UDP-glucuronosyltransferase 1A10 (UGT1A10), Homo sapiens

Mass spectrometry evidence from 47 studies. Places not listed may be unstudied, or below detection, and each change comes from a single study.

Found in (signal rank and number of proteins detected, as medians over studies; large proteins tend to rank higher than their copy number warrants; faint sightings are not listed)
- patient-derived tumoroids — no. 400 of 6600 (1 study)
- SW1463 cells — no. 710 of 8600 (1 study)
- intestinal organoid monolayers (Homo sapiens with microbial community) — no. 760 of 6300 (1 study)
- HT-29 cells — no. 1000 of 9100 (3 studies, 150 to 1300)
- ileal surface epithelium — no. 360 of 1100 (1 study)
- jejunal enterocytes — no. 1100 of 6200 (1 study)
- SNU-387 cells — no. 1200 of 6300 (2 studies, 1000 to 1400)
- BxPC-3 cells — no. 910 of 3400 (2 studies)
- jejunal mucosa — no. 1300 of 6400 (1 study)
- H441 cells — no. 1500 of 7600 (1 study)
- intestine — no. 950 of 2600 (1 study)
- duodenum — no. 690 of 1200 (1 study)
- Calu-3 cells — no. 1800 of 7400 (2 studies, 460 to 3000)
- colon goblet cells — no. 1700 of 6800 (1 study)
- UMRC-2 cells — no. 1100 of 2400 (1 study)
- colon mucosa — no. 1500 of 3700 (4 studies, 900 to 1900)
- colorectal adenoma — no. 2000 of 6300 (2 studies, 1800 to 2200)
- parietal cortex — no. 1600 of 3700 (1 study)
- urinary bladder — no. 1900 of 4600 (1 study)
- jejunal enteroids — no. 2300 of 6700 (1 study)
- HCCLM3 cells — no. 2200 of 5800 (1 study)
- colorectal tumor — no. 2700 of 8000 (2 studies, 2400 to 3000)
- colon organoids — no. 2200 of 5400 (2 studies, 1100 to 3400)
- transplanted colon organoids — no. 2500 of 6700 (1 study)
- colorectal cancer organoids — no. 2600 of 6400 (1 study)
- MIA PaCa-2 cells — no. 3200 of 8600 (1 study)
- bile duct — no. 2400 of 4600 (1 study)
- colon — no. 2400 of 4400 (3 studies, 1900 to 3400)
- urothelial tumoroids — no. 2300 of 3800 (1 study)
- urothelial tumor cells — no. 2300 of 3700 (1 study)
- pancreatic cancer cell lines — no. 2200 of 3500 (1 study)
- Calu-3 cells (Homo sapiens with Severe acute respiratory syndrome coronavirus 2) — no. 3400 of 7400 (3 studies, 410 to 4700)
- pancreatic stroma — no. 3100 of 5300 (1 study)
- exocrine pancreas parenchyma — no. 3400 of 5900 (1 study)

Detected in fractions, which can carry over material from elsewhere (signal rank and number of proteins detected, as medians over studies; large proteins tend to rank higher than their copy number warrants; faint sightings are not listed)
- RT4 cells, amyloid fraction — no. 48 of 1300 (1 study)
- glioblastoma cells, mitochondria-associated membranes — no. 470 of 7500 (1 study)

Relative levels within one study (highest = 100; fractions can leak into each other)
- HCC1954 cells 100, HCC1569 cells 15, HCC70 cells 10, HCC1187 cells 9, down to SK-BR-3 cells 7
- SNU-387 cells 100

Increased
- differentiated epithelial cells of human colon organoids grown in vitro vs stem cells of human colon organoids grown in vitro | differentiated cells vs stem cells | 2.5-fold (n=3)
- microdissected parenchymal regions of pancreas from pancreatic ductal adenocarcinoma patients | neoplastic parenchyma vs histologically healthy acinar parenchyma | 4.5-fold (n=9)
- human jejunal enteroids derived from adult stem cells | basal-out suspension culture vs Matrigel culture, both in differentiation medium for 6 days | 7.4-fold (n=4)
- human jejunal enteroids derived from adult stem cells | apical-out suspension culture vs Matrigel culture, both in differentiation medium for 6 days | 12-fold (n=4)
- human SW1222 colorectal cancer cells | hypoxia vs normoxia, both at pH 7.4 | 3.3-fold (n=3)

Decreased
- extracellular vesicles isolated from the interstitium of human colon tissue | colon tumour vs non-tumour mucosa | 8.9-fold (n=10)
- colon tissue from colorectal cancer patients | colorectal cancer tumor vs adjacent normal tissue | 2.6-fold (n=45)
- human HT-29 colorectal adenocarcinoma cells | 25 µM mitragynine (24 h) vs DMSO vehicle | 2.4-fold (n=5)
- human HT-29 colorectal adenocarcinoma cells | 50 µM mitragynine (24 h) vs DMSO vehicle | 2.2-fold (n=5)
- intestinal biopsies (ileum or colon) from newly diagnosed, treatment-naive patients and healthy controls | Crohn's disease vs healthy control | 2.8-fold (n=67)
- liver tissue of patients with metastatic colorectal cancer vs colon tissue of patients with metastatic colorectal cancer | liver metastasis vs normal adjacent colon mucosa | 30-fold (n=4)

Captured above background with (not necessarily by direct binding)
- neutravidin pull-downs of clicked probe-labeled proteins from human epithelial cancer cells | x-alk-IAA probe with UV vs DMSO vehicle | 45-fold (n=4)
- neutravidin pull-downs of clicked probe-labeled proteins from human epithelial cancer cells | x-alk-IAA probe with UV vs without UV | 25-fold (n=4)